## Carnitinamide

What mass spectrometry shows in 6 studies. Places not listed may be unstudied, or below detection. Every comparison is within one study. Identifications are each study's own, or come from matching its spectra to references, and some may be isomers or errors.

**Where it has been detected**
larva (Danio rerio) — 1 study
neutrophils (Homo sapiens) — 1 study
left ventricle (Homo sapiens) — 1 study
skin-derived cells (Homo sapiens) — 1 study
lymphoblastoid cells (Homo sapiens) — 1 study
clear cell renal cell carcinoma (Homo sapiens) — 1 study
kidney (Homo sapiens) — 1 study
CD4+ T cells (Mus musculus) — 1 study